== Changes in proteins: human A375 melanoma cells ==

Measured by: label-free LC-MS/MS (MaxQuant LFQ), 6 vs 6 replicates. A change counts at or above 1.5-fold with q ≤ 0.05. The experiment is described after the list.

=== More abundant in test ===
- HLA-DRA HLA class II histocompatibility antigen, DR alpha chain: 4.2×, 6/6 agree
- NDFIP1 NEDD4 family-interacting protein 1: 4×, 6/6 agree
- HLA-B HLA class I histocompatibility antigen, B alpha chain: 3.9×, 5/5 agree
- HLA-DPB1 HLA class II histocompatibility antigen, DP beta 1 chain: 3.2×, 6/6 agree
- SORBS2 Sorbin and SH3 domain-containing protein 2: 3×, 3/3 agree
- MET Hepatocyte growth factor receptor: 2.9×, 4/4 agree
- IL13RA2 Interleukin-13 receptor subunit alpha-2: 2.8×, 6/6 agree
- DOCK4 Dedicator of cytokinesis protein 4: 2.7×, 6/6 agree
- TIMP3 Metalloproteinase inhibitor 3: 2.6×, 6/6 agree
- ANKRD50 Ankyrin repeat domain-containing protein 50: 2.5×, 6/6 agree
- OTUD5 OTU domain-containing protein 5: 2.5×, 6/6 agree
- GPRC5A Retinoic acid-induced protein 3: 2.5×, 6/6 agree
- CALCOCO2 Calcium-binding and coiled-coil domain-containing protein 2: 2.4×, 6/6 agree
- SLC38A2 Sodium-coupled neutral amino acid symporter 2: 2.1×, 6/6 agree
- ISG20 Interferon-stimulated gene 20 kDa protein: 2×, 6/6 agree
- LDLR Low-density lipoprotein receptor: 2×, 6/6 agree
- SQSTM1 Sequestosome-1: 1.9×, 6/6 agree
- CRMP1 Dihydropyrimidinase-related protein 1: 1.9×, 6/6 agree
- FERMT1 Fermitin family homolog 1: 1.9×, 5/5 agree
- KCNN4 Intermediate conductance calcium-activated potassium channel protein 4: 1.8×, 5/5 agree
- UAP1L1 UDP-N-acetylhexosamine pyrophosphorylase-like protein 1: 1.8×, 6/6 agree
- SPRY4 Protein sprouty homolog 4: 1.8×, 5/5 agree
- NDRG1 Protein NDRG1: 1.7×, 6/6 agree
- DOCK5 Dedicator of cytokinesis protein 5: 1.7×, 6/6 agree
- TNFRSF10B Tumor necrosis factor receptor superfamily member 10B: 1.7×, 6/6 agree
- CD9 CD9 antigen: 1.7×, 6/6 agree
- CADM4 Cell adhesion molecule 4: 1.6×, 6/6 agree
- PYGB Glycogen phosphorylase, brain form: 1.6×, 6/6 agree
- INPP4B Inositol polyphosphate 4-phosphatase type II: 1.6×, 6/6 agree
- TYMS Thymidylate synthase: 1.6×, 6/6 agree
- RANBP6 Ran-binding protein 6: 1.6×, 6/6 agree
- GNE Bifunctional UDP-N-acetylglucosamine 2-epimerase/N-acetylmannosamine kinase: 1.6×, 6/6 agree
- IGF1R Insulin-like growth factor 1 receptor: 1.5×, 6/6 agree
- OSBPL3 Oxysterol-binding protein-related protein 3: 1.5×, 6/6 agree

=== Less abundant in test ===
- UQCRQ Cytochrome b-c1 complex subunit 8: 2.5×, 5/5 agree
- LSM7 U6 snRNA-associated Sm-like protein LSm7: 2.1×, 3/3 agree
- PPP1R7 Protein phosphatase 1 regulatory subunit 7: 2×, 6/6 agree
- UQCRB Cytochrome b-c1 complex subunit 7: 1.9×, 5/5 agree
- COQ9 Ubiquinone biosynthesis protein COQ9, mitochondrial: 1.9×, 6/6 agree
- MTX2 Metaxin-2: 1.9×, 6/6 agree
- SUMO1 Small ubiquitin-related modifier 1: 1.9×, 6/6 agree
- NME4 Nucleoside diphosphate kinase, mitochondrial: 1.8×, 6/6 agree
- LANCL1 Glutathione S-transferase LANCL1: 1.8×, 6/6 agree
- ATAD3B ATPase family AAA domain-containing protein 3B: 1.8×, 6/6 agree
- NUDCD2 NudC domain-containing protein 2: 1.8×, 6/6 agree
- YWHAZ 14-3-3 protein zeta/delta: 1.8×, 6/6 agree
- RMDN1 Regulator of microtubule dynamics protein 1: 1.8×, 6/6 agree
- ARPC3 Actin-related protein 2/3 complex subunit 3: 1.8×, 6/6 agree
- RIDA 2-iminobutanoate/2-iminopropanoate deaminase: 1.8×, 6/6 agree
- HSPE1 10 kDa heat shock protein, mitochondrial: 1.7×, 6/6 agree
- AK3 GTP:AMP phosphotransferase AK3, mitochondrial: 1.7×, 6/6 agree
- ATIC Bifunctional purine biosynthesis protein ATIC: 1.7×, 6/6 agree
- FABP5 Fatty acid-binding protein 5: 1.7×, 6/6 agree
- HSPD1 60 kDa heat shock protein, mitochondrial: 1.7×, 6/6 agree
- SRP9 Signal recognition particle 9 kDa protein: 1.7×, 6/6 agree
- TAGLN2 Transgelin-2: 1.7×, 6/6 agree
- ATP5PD ATP synthase peripheral stalk subunit d, mitochondrial: 1.7×, 6/6 agree
- MAIP1 m-AAA protease-interacting protein 1, mitochondrial: 1.6×, 5/5 agree
- RPE/RPEL1 Ribulose-phosphate 3-epimerase: 1.6×, 6/6 agree
- DTYMK Thymidylate kinase: 1.6×, 6/6 agree
- HIBCH 3-hydroxyisobutyryl-CoA hydrolase, mitochondrial: 1.6×, 6/6 agree
- MRPL46 Large ribosomal subunit protein mL46: 1.6×, 6/6 agree
- ABI2 Abl interactor 2: 1.6×, 6/6 agree
- NDUFA4 Cytochrome c oxidase subunit NDUFA4: 1.6×, 6/6 agree
- AK2 Adenylate kinase 2, mitochondrial: 1.6×, 6/6 agree
- MAPRE2 Microtubule-associated protein RP/EB family member 2: 1.6×, 6/6 agree
- PARK7 Parkinson disease protein 7: 1.6×, 6/6 agree
- CBX5 Chromobox protein homolog 5: 1.6×, 6/6 agree
- DYNLL1/DYNLL2 Dynein light chain 1, cytoplasmic: 1.6×, 6/6 agree
- EEF1D Elongation factor 1-delta: 1.6×, 6/6 agree
- MAP1B Microtubule-associated protein 1B: 1.6×, 6/6 agree
- BCS1L Mitochondrial chaperone BCS1: 1.5×, 6/6 agree
- CYC1 Cytochrome c1, heme protein, mitochondrial: 1.5×, 6/6 agree
- NCL Nucleolin: 1.5×, 6/6 agree
- EEF1B2 Elongation factor 1-beta: 1.5×, 6/6 agree
- IAH1 Isoamyl acetate-hydrolyzing esterase 1 homolog: 1.5×, 6/6 agree
- STMN1 Stathmin: 1.5×, 6/6 agree
- GLS Glutaminase kidney isoform, mitochondrial: 1.5×, 6/6 agree

The comparison: TYW2 knockout vs wild type. TYW2 is an enzyme in the pathway that builds wybutosine, a modified base in phenylalanine tRNA that helps the ribosome keep the reading frame. Without it, ribosomes shift frame more often and produce aberrant out-of-frame products. Whole-cell proteomes of A375 melanoma clones lacking TYW2 were compared with wild-type clones by label-free mass spectrometry.

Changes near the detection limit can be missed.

HLA class I (HLA-B) and class II (HLA-DRA, HLA-DPB1) chains and the interferon-stimulated exonuclease ISG20 are higher in the knockout cells. Several respiratory chain subunits (UQCRQ, UQCRB, CYC1) and the mitochondrial chaperonins HSPD1 and HSPE1 are lower. Knockout and control cells are separately derived clones, so some differences may reflect clonal variation and not the loss of TYW2.